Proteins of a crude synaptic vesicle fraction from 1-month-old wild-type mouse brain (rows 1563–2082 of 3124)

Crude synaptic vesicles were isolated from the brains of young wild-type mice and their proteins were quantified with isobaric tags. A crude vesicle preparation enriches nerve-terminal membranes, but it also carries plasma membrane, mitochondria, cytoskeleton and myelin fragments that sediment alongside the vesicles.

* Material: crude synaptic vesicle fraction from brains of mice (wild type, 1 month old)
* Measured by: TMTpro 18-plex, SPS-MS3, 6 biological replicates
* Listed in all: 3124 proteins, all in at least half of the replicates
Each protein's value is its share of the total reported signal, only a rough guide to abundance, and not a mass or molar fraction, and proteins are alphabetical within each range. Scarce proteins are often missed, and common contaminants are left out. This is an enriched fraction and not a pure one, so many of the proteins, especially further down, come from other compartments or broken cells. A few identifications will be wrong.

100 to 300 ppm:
symbol	description
Abcb8	Mitochondrial potassium channel ATP-binding subunit
Acsf2	Medium-chain acyl-CoA ligase ACSF2, mitochondrial
Adgrb2	Adhesion G protein-coupled receptor B2
Atl2	Atlastin-2
Bcas3	BCAS3 microtubule associated cell migration factor
Cdh11	Cadherin-11
Cep170	Centrosomal protein of 170 kDa
Chmp7	Charged multivesicular body protein 7
Csde1	Cold shock domain-containing protein E1
Daam2	Disheveled-associated activator of morphogenesis 2
Efr3a	Protein EFR3 homolog A
Eif2s2	Eukaryotic translation initiation factor 2 subunit 2
Elmo1	Engulfment and cell motility protein 1
Entpd2	Ectonucleoside triphosphate diphosphohydrolase 2
Ero1a	ERO1-like protein alpha
Extl2	Exostosin-like 2
Gcdh	Glutaryl-CoA dehydrogenase, mitochondrial
Gna12	Guanine nucleotide-binding protein subunit alpha-12
Gpd1l	Glycerol-3-phosphate dehydrogenase 1-like protein
Hdac11	Histone deacetylase 11
Hm13	Signal peptide peptidase
Hsd17b11	Estradiol 17-beta-dehydrogenase 11
Irgm1	Immunity-related GTPase family M protein 1
Itgb8	Integrin beta-8
Mertk	Tyrosine-protein kinase Mer
Nadk2	NAD kinase 2, mitochondrial
Nefh	Neurofilament heavy polypeptide
Nt5c3a	Cytosolic 5'-nucleotidase 3A
Pdcd10	Programmed cell death protein 10
Pdlim5	PDZ and LIM domain protein 5
Pi4k2a	Phosphatidylinositol 4-kinase type 2-alpha
Plcl2	Inactive phospholipase C-like protein 2
Ppif	Peptidyl-prolyl cis-trans isomerase F, mitochondrial
Psd2	PH and SEC7 domain-containing protein 2
Rab11fip5	Rab11 family-interacting protein 5
Rimbp2	RIMS-binding protein 2
Slc12a9	Solute carrier family 12 member 9
Strn3	Striatin-3
Stt3b	Dolichyl-diphosphooligosaccharide--protein glycosyltransferase subunit STT3B
Stub1	E3 ubiquitin-protein ligase CHIP
Sugt1	Protein SGT1 homolog
Sumo3	Small ubiquitin-related modifier 3
Tbrg4	FAST kinase domain-containing protein 4
Tmem38a	Trimeric intracellular cation channel type A
Txnrd2	Thioredoxin reductase 2, mitochondrial
Vcpip1	Deubiquitinating protein VCPIP1
Vwa5a	von Willebrand factor A domain-containing protein 5A
Wipf2	WAS/WASL-interacting protein family member 2

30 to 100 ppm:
gene	protein
Abcb6	ATP-binding cassette sub-family B member 6
Abcd2	ATP-binding cassette sub-family D member 2
Abcg2	Broad substrate specificity ATP-binding cassette transporter ABCG2
Abhd17b	Alpha/beta hydrolase domain-containing protein 17B
Ablim2	Actin-binding LIM protein 2
Acadsb	Short/branched chain specific acyl-CoA dehydrogenase, mitochondrial
Ache	Acetylcholinesterase
Acot1	Acyl-coenzyme A thioesterase 1
Acox3	Peroxisomal acyl-coenzyme A oxidase 3
Acsf3	Malonate--CoA ligase ACSF3, mitochondrial
Acsl4	Long-chain-fatty-acid--CoA ligase 4
Adck1	AarF domain-containing protein kinase 1
Adcy3	Adenylate cyclase type 3
Adcyap1r1	Pituitary adenylate cyclase-activating polypeptide type I receptor
Ado	2-aminoethanethiol dioxygenase
Adpgk	ADP-dependent glucokinase
Adprh	ADP-ribosylhydrolase ARH1
Adss1	Adenylosuccinate synthetase isozyme 1
Agpat1	1-acyl-sn-glycerol-3-phosphate acyltransferase alpha
Agpat5	1-acyl-sn-glycerol-3-phosphate acyltransferase epsilon
Akap7	A-kinase anchor protein 7 isoform gamma
Akr1e2	1,5-anhydro-D-fructose reductase
Aldh4a1	Delta-1-pyrroline-5-carboxylate dehydrogenase, mitochondrial
Aldh9a1	4-trimethylaminobutyraldehyde dehydrogenase
Anp32e	Acidic leucine-rich nuclear phosphoprotein 32 family member E
Ap3m2	AP-3 complex subunit mu-2
Apba1	Amyloid-beta A4 precursor protein-binding family A member 1
Apbb1	Amyloid beta precursor protein binding family B member 1
Apip	Methylthioribulose-1-phosphate dehydratase
Apoa1	Apolipoprotein A-I
Appl2	DCC-interacting protein 13-beta
Arf2	ADP-ribosylation factor 2
Arfgef3	Brefeldin A-inhibited guanine nucleotide-exchange protein 3
Arfip1	Arfaptin-1
Arhgap35	Rho GTPase-activating protein 35
Arhgdib	Rho GDP-dissociation inhibitor 2
Arl15	ADP-ribosylation factor-like protein 15
Arl5c	ADP-ribosylation factor-like protein 5C
Arl6	ADP-ribosylation factor-like protein 6
Armc6	Armadillo repeat-containing protein 6
Armcx3	Armadillo repeat-containing X-linked protein 3
Asic1	Acid-sensing ion channel 1
Asl	Argininosuccinate lyase
Aspa	Aspartoacylase
Atat1	Alpha-tubulin N-acetyltransferase 1
Atcay	Caytaxin
Atg3	Ubiquitin-like-conjugating enzyme ATG3
Atox1	Copper transport protein ATOX1
Atp2c1	Calcium-transporting ATPase type 2C member 1
Atp5f1e	ATP synthase F(1) complex subunit epsilon, mitochondrial
Atp6ap2	Renin receptor
Atp9a	Probable phospholipid-transporting ATPase IIA
Avl9	Late secretory pathway protein AVL9 homolog
Baiap3	BAI1-associated protein 3
Bckdhb	2-oxoisovalerate dehydrogenase subunit beta, mitochondrial
Bcr	Breakpoint cluster region protein
Begain	Brain-enriched guanylate kinase-associated protein
Braf	Serine/threonine-protein kinase B-raf
Btbd8	BTB/POZ domain-containing protein 8
C2cd2l	Phospholipid transfer protein C2CD2L
Ca4	Carbonic anhydrase 4
Cacna1b	Voltage-dependent N-type calcium channel subunit alpha-1B
Cacnb1	Voltage-dependent L-type calcium channel subunit beta-1
Cacybp	Calcyclin-binding protein
Camk1d	Calcium/calmodulin-dependent protein kinase type 1D
Camk4	Calcium/calmodulin-dependent protein kinase type IV
Camsap3	Calmodulin-regulated spectrin-associated protein 3
Capns1	Calpain small subunit 1
Capza1	F-actin-capping protein subunit alpha-1
Ccdc127	Coiled-coil domain-containing protein 127
Ccny	Cyclin-Y
Cd34	Hematopoietic progenitor cell antigen CD34
Cdk18	Cyclin-dependent kinase 18
Cers2	Ceramide synthase 2
Chmp1a	Charged multivesicular body protein 1a
Chmp5	Charged multivesicular body protein 5
Chn1	N-chimaerin
Chp1	Calcineurin B homologous protein 1
Ciapin1	Anamorsin
Cisd3	CDGSH iron-sulfur domain-containing protein 3, mitochondrial
Clcn6	H(+)/Cl(-) exchange transporter 6
Clgn	Calmegin
Clip1	CAP-Gly domain-containing linker protein 1
Clptm1	Putative lipid scramblase CLPTM1
Cmtm5	CKLF-like MARVEL transmembrane domain-containing protein 5
Cnnm1	Metal transporter CNNM1
Cnnm3	Metal transporter CNNM3
Cntnap4	Contactin-associated protein-like 4
Commd8	COMM domain-containing protein 8
Copa	Coatomer subunit alpha
Cops8	COP9 signalosome complex subunit 8
Coro1b	Coronin-1B
Coro7	Coronin-7
Cotl1	Coactosin-like protein
Cox15	Heme A synthase COX15
Cpd	Carboxypeptidase D
Cpne1	Copine-1
Creld1	Protein disulfide isomerase Creld1
Crtac1	Cartilage acidic protein 1
Cryzl1	Quinone oxidoreductase-like protein 1
Csnk1e	Casein kinase I isoform epsilon
Csnk1g3	Casein kinase I isoform gamma-3
Cst3	Cystatin-C
Cul1	Cullin-1
Cyb5r1	NADH-cytochrome b5 reductase 1
Cygb	Cytoglobin
Czib	CXXC motif containing zinc binding protein
Dars1	Aspartate--tRNA ligase, cytoplasmic
Dbi	Acyl-CoA-binding protein
Ddah2	Putative hydrolase DDAH2
Ddrgk1	DDRGK domain-containing protein 1
Ddx17	Probable ATP-dependent RNA helicase DDX17
Decr1	2,4-dienoyl-CoA reductase [(3E)-enoyl-CoA-producing], mitochondrial
Dgkb	Diacylglycerol kinase beta
Dguok	Deoxyguanosine kinase, mitochondrial
Dhodh	Dihydroorotate dehydrogenase (quinone), mitochondrial
Dhrs1	Dehydrogenase/reductase SDR family member 1
Dhrs7	Dehydrogenase/reductase SDR family member 7
Diaph1	Protein diaphanous homolog 1
Dnajb6	DnaJ homolog subfamily B member 6
Dock10	Dedicator of cytokinesis protein 10
Dock7	Dedicator of cytokinesis protein 7
Dpm1	Dolichol-phosphate mannosyltransferase subunit 1
Drg1	Developmentally-regulated GTP-binding protein 1
Dync1i1	Cytoplasmic dynein 1 intermediate chain 1
Dync2h1	Cytoplasmic dynein 2 heavy chain 1
Ecpas	Proteasome adapter and scaffold protein ECM29
Ecsit	Evolutionarily conserved signaling intermediate in Toll pathway, mitochondrial
Eif2s3x	Eukaryotic translation initiation factor 2 subunit 3, X-linked
Eif3f	Eukaryotic translation initiation factor 3 subunit F
Eif3h	Eukaryotic translation initiation factor 3 subunit H
Eif3i	Eukaryotic translation initiation factor 3 subunit I
Eif3j2	Eukaryotic translation initiation factor 3 subunit J-B
Elfn2	Protein phosphatase 1 regulatory subunit 29
Elmod1	ELMO domain-containing protein 1
Elp1	Elongator complex protein 1
Enah	Protein enabled homolog
Enoph1	Enolase-phosphatase E1
Enpp4	Bis(5'-adenosyl)-triphosphatase enpp4
Ensa	Alpha-endosulfine
Entpd3	Ectonucleoside triphosphate diphosphohydrolase 3
Entpd5	Ectonucleoside triphosphate diphosphohydrolase 5
Eps15	Epidermal growth factor receptor substrate 15
Erp29	Endoplasmic reticulum resident protein 29
Fam114a2	Protein FAM114A2
FAM120A	Constitutive coactivator of PPAR-gamma-like protein 1
Fam120c	Constitutive coactivator of PPAR-gamma-like protein 2
Fam131b	Protein FAM131B
Fam136a	Protein FAM136A
Fam234b	Protein FAM234B
Fam81a	Protein FAM81A
Fgf1	Fibroblast growth factor 1
Fkbp8	Peptidyl-prolyl cis-trans isomerase FKBP8
Fmnl1	Formin-like protein 1
Fmr1	Fragile X messenger ribonucleoprotein 1
Fn3krp	Ketosamine-3-kinase
Fnbp1	Formin-binding protein 1
Fundc1	FUN14 domain-containing protein 1
Fxn	Frataxin, mitochondrial
Galnt2	Polypeptide N-acetylgalactosaminyltransferase 2
Gamt	Guanidinoacetate N-methyltransferase
Gapvd1	GTPase-activating protein and VPS9 domain-containing protein 1
Gcat	2-amino-3-ketobutyrate coenzyme A ligase, mitochondrial
Gclm	Glutamate--cysteine ligase regulatory subunit
Gfus	GDP-L-fucose synthase
Ghitm	Growth hormone-inducible transmembrane protein
Gnai3	Guanine nucleotide-binding protein G(i) subunit alpha-3
Gng4	Guanine nucleotide-binding protein G(I)/G(S)/G(O) subunit gamma-4
Golph3	Golgi phosphoprotein 3
Gosr1	Golgi SNAP receptor complex member 1
Gpc4	Glypican-4
Gprin3	G protein-regulated inducer of neurite outgrowth 3
Gps1	COP9 signalosome complex subunit 1
Gripap1	GRIP1-associated protein 1
Grm1	Metabotropic glutamate receptor 1
Grm4	Metabotropic glutamate receptor 4
Gsr	Glutathione reductase, mitochondrial
Gss	Glutathione synthetase
Gstk1	Glutathione S-transferase kappa 1
Gstm7	Glutathione S-transferase Mu 7
Gsto1	Glutathione S-transferase omega-1
Hagh	Hydroxyacylglutathione hydrolase, mitochondrial
Hapln4	Hyaluronan and proteoglycan link protein 4
Hccs	Holocytochrome c-type synthase
Hcn2	Potassium/sodium hyperpolarization-activated cyclic nucleotide-gated channel 2
Hexa	Beta-hexosaminidase subunit alpha
Hint3	Adenosine 5'-monophosphoramidase HINT3
Hip1	Huntingtin-interacting protein 1
Hnrnpd	Heterogeneous nuclear ribonucleoprotein D0
Hnrnph2	Heterogeneous nuclear ribonucleoprotein H2
Homer3	Homer protein homolog 3
Hook3	Protein Hook homolog 3
Hspa13	Heat shock 70 kDa protein 13
Huwe1	E3 ubiquitin-protein ligase HUWE1
Idi1	Isopentenyl-diphosphate Delta-isomerase 1
Iglon5	IgLON family member 5
Ildr2	Immunoglobulin-like domain-containing receptor 2
Ina	Alpha-internexin
Inpp4a	Inositol polyphosphate-4-phosphatase type I A
Ipo9	Importin-9
Isoc2a	Isochorismatase domain-containing protein 2A
Itgam	Integrin alpha-M
Jup	Junction plakoglobin
Kcna1	Potassium voltage-gated channel subfamily A member 1
Kcna6	Potassium voltage-gated channel subfamily A member 6
Kcnip4	Kv channel-interacting protein 4
Kcnj10	ATP-sensitive inward rectifier potassium channel 10
Kcnn2	Small conductance calcium-activated potassium channel protein 2
Kctd4	BTB/POZ domain-containing protein KCTD4
Kiaa1549	UPF0606 protein KIAA1549
L2hgdh	L-2-hydroxyglutarate dehydrogenase, mitochondrial
Lamp5	Lysosome-associated membrane glycoprotein 5
Larp1	La-related protein 1
Lars1	Leucine--tRNA ligase, cytoplasmic
Lcp1	Plastin-2
Lman1	Protein ERGIC-53
Lpcat4	Lysophospholipid acyltransferase LPCAT4
Lrpap1	Alpha-2-macroglobulin receptor-associated protein
Lrrc8b	Volume-regulated anion channel subunit LRRC8B
Lrrc8c	Volume-regulated anion channel subunit LRRC8C
Magi1	Membrane-associated guanylate kinase, WW and PDZ domain-containing protein 1
Maip1	m-AAA protease-interacting protein 1, mitochondrial
Map2k6	Dual specificity mitogen-activated protein kinase kinase 6
Mapk8ip3	C-Jun-amino-terminal kinase-interacting protein 3
Mars1	Methionine--tRNA ligase, cytoplasmic
Mat2b	Methionine adenosyltransferase 2 subunit beta
Matk	Megakaryocyte-associated tyrosine-protein kinase
Mblac2	Acyl-coenzyme A thioesterase MBLAC2
Mccc1	Methylcrotonoyl-CoA carboxylase subunit alpha, mitochondrial
Mdga2	MAM domain-containing glycosylphosphatidylinositol anchor protein 2
Mdp1	Magnesium-dependent phosphatase 1
Mecr	Enoyl-[acyl-carrier-protein] reductase, mitochondrial
Mettl26	Methyltransferase-like 26
Mfn1	Mitofusin-1
Mgrn1	E3 ubiquitin-protein ligase MGRN1
Mia2	Melanoma inhibitory activity protein 2
Mif	Macrophage migration inhibitory factor
Mlc1	Membrane protein MLC1
Mlycd	Malonyl-CoA decarboxylase, mitochondrial
Mobp	Myelin-associated oligodendrocyte basic protein
Mrpl12	Large ribosomal subunit protein bL12m
Mrpl19	Large ribosomal subunit protein bL19m
Mrpl37	Large ribosomal subunit protein mL37
Mrpl4	Large ribosomal subunit protein uL4m
Mrpl41	Large ribosomal subunit protein mL41
Mrps7	Small ribosomal subunit protein uS7m
mt-Nd2	NADH-ubiquinone oxidoreductase chain 2
Mtarc2	Mitochondrial amidoxime reducing component 2
Mtfp1	Mitochondrial fission process protein 1
Mtmr2	Phosphatidylinositol-3,5-bisphosphate 3-phosphatase MTMR2
Mtmr6	Phosphatidylinositol-3,5-bisphosphate 3-phosphatase MTMR6
Nans	N-acetylneuraminate-9-phosphate synthase
Nap1l5	Nucleosome assembly protein 1-like 5
Ndufa3	NADH dehydrogenase [ubiquinone] 1 alpha subcomplex subunit 3
Ndufaf2	NADH dehydrogenase [ubiquinone] 1 alpha subcomplex assembly factor 2
Ndufaf4	NADH dehydrogenase [ubiquinone] 1 alpha subcomplex assembly factor 4
Ndufb8	NADH dehydrogenase [ubiquinone] 1 beta subcomplex subunit 8, mitochondrial
Ndufs5	NADH dehydrogenase [ubiquinone] iron-sulfur protein 5
Nebl	LIM zinc-binding domain-containing Nebulette
Nectin1	Nectin-1
Nfs1	Cysteine desulfurase
Nherf2	Na(+)/H(+) exchange regulatory cofactor NHE-RF2
Nlgn2	Neuroligin-2
Npdc1	Neural proliferation differentiation and control protein 1
Nptxr	Neuronal pentraxin receptor
Nras	GTPase NRas
Nsmf	NMDA receptor synaptonuclear signaling and neuronal migration factor
Nt5c	5'(3')-deoxyribonucleotidase, cytosolic type
Nt5c3b	7-methylguanosine phosphate-specific 5'-nucleotidase
Ntrk3	NT-3 growth factor receptor
Nudcd3	NudC domain-containing protein 3
Nudt3	Diphosphoinositol polyphosphate phosphohydrolase 1
Nwd2	NACHT and WD repeat domain-containing protein 2
Ociad1	OCIA domain-containing protein 1
Ocrl	Inositol polyphosphate 5-phosphatase OCRL
Oga	Protein O-GlcNAcase
Oplah	5-oxoprolinase
Osbp2	Oxysterol-binding protein 2
Osbpl8	Oxysterol-binding protein-related protein 8
Oscp1	Protein OSCP1
Oxnad1	Oxidoreductase NAD-binding domain-containing protein 1
Pafah1b3	Platelet-activating factor acetylhydrolase IB subunit alpha1
Pak3	Serine/threonine-protein kinase PAK 3
Pcbp2	Poly(rC)-binding protein 2
Pcyt2	Ethanolamine-phosphate cytidylyltransferase
Pef1	Peflin
Pfdn6	Prefoldin subunit 6
Pgam5	Serine/threonine-protein phosphatase PGAM5, mitochondrial
Phka1	Phosphorylase b kinase regulatory subunit alpha, skeletal muscle isoform
Phyhip	Phytanoyl-CoA hydroxylase-interacting protein
Pik3c3	Phosphatidylinositol 3-kinase catalytic subunit type 3
Pithd1	PITH domain-containing protein 1
Pitpnm1	Membrane-associated phosphatidylinositol transfer protein 1
Pitrm1	Presequence protease, mitochondrial
Pla2g7	Platelet-activating factor acetylhydrolase
Plbd2	Putative phospholipase B-like 2
Plcb3	1-phosphatidylinositol 4,5-bisphosphate phosphodiesterase beta-3
Plcd1	1-phosphatidylinositol 4,5-bisphosphate phosphodiesterase delta-1
Plch2	1-phosphatidylinositol 4,5-bisphosphate phosphodiesterase eta-2
Plcl1	Inactive phospholipase C-like protein 1
Plcxd3	PI-PLC X domain-containing protein 3
Pld3	5'-3' exonuclease PLD3
Plppr3	Phospholipid phosphatase-related protein type 3
Plppr4	Phospholipid phosphatase-related protein type 4
Plxna2	Plexin-A2
Plxnc1	Plexin-C1
Pmm1	Phosphomannomutase 1
Pmm2	Phosphomannomutase 2
Ppp1cc	Serine/threonine-protein phosphatase PP1-gamma catalytic subunit
Ppp1r16b	Protein phosphatase 1 regulatory inhibitor subunit 16B
Ppp2r5a	Serine/threonine-protein phosphatase 2A 56 kDa regulatory subunit alpha isoform
Ppp6c	Serine/threonine-protein phosphatase 6 catalytic subunit
Ppp6r2	Serine/threonine-protein phosphatase 6 regulatory subunit 2
Ppp6r3	Serine/threonine-protein phosphatase 6 regulatory subunit 3
Ppt1	Palmitoyl-protein thioesterase 1
Prdx4	Peroxiredoxin-4
Prex1	Phosphatidylinositol 3,4,5-trisphosphate-dependent Rac exchanger 1 protein
Prex2	Phosphatidylinositol 3,4,5-trisphosphate-dependent Rac exchanger 2 protein
Prkcsh	Glucosidase 2 subunit beta
Prmt1	Protein arginine N-methyltransferase 1
Prmt5	Protein arginine N-methyltransferase 5
Prmt8	Protein arginine N-methyltransferase 8
Prpf38b	Pre-mRNA-splicing factor 38B
Prxl2b	Prostamide/prostaglandin F synthase
Psma6	Proteasome subunit alpha type-6
Psmb6	Proteasome subunit beta type-6
Psmd4	26S proteasome non-ATPase regulatory subunit 4
Psmd7	26S proteasome non-ATPase regulatory subunit 7
Ptgr3	Prostaglandin reductase-3
Ptms	Parathymosin
Ptn	Pleiotrophin
Ptpmt1	Phosphatidylglycerophosphatase and protein-tyrosine phosphatase 1
Ptpn23	Tyrosine-protein phosphatase non-receptor type 23
Ptprj	Receptor-type tyrosine-protein phosphatase eta
Ptprn	Receptor-type tyrosine-protein phosphatase-like N
Puf60	Poly(U)-binding-splicing factor PUF60
Purb	Transcriptional regulator protein Pur-beta
Q91V76	Ester hydrolase C11orf54 homolog
Rab23	Ras-related protein Rab-23
Rab27b	Ras-related protein Rab-27B
Rab33b	Ras-related protein Rab-33B
Rabl6	Rab-like protein 6
Ralb	Ras-related protein Ral-B
Rasa3	Ras GTPase-activating protein 3
Rbsn	Rabenosyn-5
Rer1	Protein RER1
Rgs12	Regulator of G-protein signaling 12
Ric8a	Chaperone Ric-8A
Rmnd1	Required for meiotic nuclear division protein 1 homolog
Rnf214	RING finger protein 214
Rogdi	Protein rogdi homolog
Rp2	Protein XRP2
Rpl38	Large ribosomal subunit protein eL38
Rpl9	Large ribosomal subunit protein uL6
Ruvbl1	RuvB-like 1
S100a13	Protein S100-A13
S100a5	Protein S100-A5
Sars2	Serine--tRNA ligase, mitochondrial
Sbds	Ribosome maturation protein SBDS
Scarb2	Lysosome membrane protein 2
Scg2	Secretogranin-2
Sdhc	Succinate dehydrogenase cytochrome b560 subunit, mitochondrial
Sdhd	Succinate dehydrogenase [ubiquinone] cytochrome b small subunit, mitochondrial
Sdk2	Protein sidekick-2
Sdr39u1	Epimerase family protein SDR39U1
Sel1l	Protein sel-1 homolog 1
Selenbp2	Selenium-binding protein 2
Selenom	Selenoprotein M
Serpina3k	Serine protease inhibitor A3K
Serpine2	Glia-derived nexin
Serpinh1	Serpin H1
Serpini1	Neuroserpin
Sez6l2	Seizure 6-like protein 2
Sh3gl3	Endophilin-A3
Sidt1	SID1 transmembrane family member 1
Slc12a6	Solute carrier family 12 member 6
Slc15a2	Solute carrier family 15 member 2
Slc16a1	Monocarboxylate transporter 1
Slc1a1	Excitatory amino acid transporter 3
Slc1a6	Excitatory amino acid transporter 4
Slc20a2	Sodium-dependent phosphate transporter 2
Slc25a10	Mitochondrial dicarboxylate carrier
Slc25a51	Mitochondrial nicotinamide adenine dinucleotide transporter SLC25A51
Slc2a1	Solute carrier family 2, facilitated glucose transporter member 1
Slc2a13	Proton myo-inositol cotransporter
Slc30a1	Proton-coupled zinc antiporter SLC30A1
Slc30a3	Probable proton-coupled zinc antiporter SLC30A3
Slc30a9	Proton-coupled zinc antiporter SLC30A9, mitochondrial
Slc39a10	Zinc transporter ZIP10
Slc44a2	Choline transporter-like protein 2
Slc4a3	Anion exchange protein 3
Slc6a7	Sodium-dependent proline transporter
Slc7a1	High affinity cationic amino acid transporter 1
Slitrk1	SLIT and NTRK-like protein 1
Smap1	Stromal membrane-associated protein 1
Smpd3	Sphingomyelin phosphodiesterase 3
Snap23	Synaptosomal-associated protein 23
Sncg	Gamma-synuclein
Snx27	Sorting nexin-27
Snx30	Sorting nexin-30
Snx4	Sorting nexin-4
Specc1	Cytospin-B
Spire1	Protein spire homolog 1
Spock2	Testican-2
Sqstm1	Sequestosome-1
Sri	Sorcin
Srprb	Signal recognition particle receptor subunit beta
Ssb	Lupus La protein homolog
Ssbp1	Single-stranded DNA-binding protein, mitochondrial
Stx6	Syntaxin-6
Stxbp6	Syntaxin-binding protein 6
Suclg2	Succinate--CoA ligase [GDP-forming] subunit beta, mitochondrial
Supv3l1	ATP-dependent RNA helicase SUPV3L1, mitochondrial
Svop	Synaptic vesicle 2-related protein
Syt11	Synaptotagmin-11
Tamm41	Phosphatidate cytidylyltransferase, mitochondrial
Tardbp	TAR DNA-binding protein 43
Tars2	Threonine--tRNA ligase, mitochondrial
Tbca	Tubulin-specific chaperone A
Tbce	Tubulin-specific chaperone E
Tdrkh	Tudor and KH domain-containing protein
Tenm4	Teneurin-4
Them6	Protein THEM6
Thsd7a	Thrombospondin type-1 domain-containing protein 7A
Tmed9	Transmembrane emp24 domain-containing protein 9
Tmem132a	Transmembrane protein 132A
Tmem163	Transmembrane protein 163
Tmem165	Putative divalent cation/proton antiporter TMEM165
Tmx1	Thioredoxin-related transmembrane protein 1
Tnpo3	Transportin-3
Tom1	Target of Myb1 membrane trafficking protein
Tomm20	Mitochondrial import receptor subunit TOM20 homolog
Tomm34	Mitochondrial import receptor subunit TOM34
Tpbg	Trophoblast glycoprotein
Tpmt	Thiopurine S-methyltransferase
Trappc10	Trafficking protein particle complex subunit 10
Trappc4	Trafficking protein particle complex subunit 4
Trappc9	Trafficking protein particle complex subunit 9
Tsc1	Hamartin
Tsfm	Elongation factor Ts, mitochondrial
Tsnax	Translin-associated protein X
Ttc9	Tetratricopeptide repeat protein 9A
Ttc9b	Tetratricopeptide repeat protein 9B
Ttll12	Tubulin--tyrosine ligase-like protein 12
Ttpal	Alpha-tocopherol transfer protein-like
Tubgcp2	Gamma-tubulin complex component 2
Twf1	Twinfilin-1
Txn2	Thioredoxin, mitochondrial
Txndc5	Thioredoxin domain-containing protein 5
Uba3	NEDD8-activating enzyme E1 catalytic subunit
Uchl3	Ubiquitin carboxyl-terminal hydrolase isozyme L3
Uqcc1	Ubiquinol-cytochrome c reductase complex assembly factor 1
Uso1	General vesicular transport factor p115
Usp24	Ubiquitin carboxyl-terminal hydrolase 24
Usp8	Ubiquitin carboxyl-terminal hydrolase 8
Vac14	Protein VAC14 homolog
Vamp7	Vesicle-associated membrane protein 7
Vps16	Vacuolar protein sorting-associated protein 16 homolog
Vps18	Vacuolar protein sorting-associated protein 18 homolog
Vps28	Vacuolar protein sorting-associated protein 28 homolog
Vps35l	VPS35 endosomal protein-sorting factor-like
Vps39	Vam6/Vps39-like protein
Vps4a	Vacuolar protein sorting-associated protein 4A
Vps4b	Vacuolar protein sorting-associated protein 4B
Vps51	Vacuolar protein sorting-associated protein 51 homolog
Vps52	Vacuolar protein sorting-associated protein 52 homolog
Wasf3	Actin-binding protein WASF3
Washc4	WASH complex subunit 4
Wdfy3	WD repeat and FYVE domain-containing protein 3
Wdr13	WD repeat-containing protein 13
Yes1	Tyrosine-protein kinase Yes
Zfyve1	Zinc finger FYVE domain-containing protein 1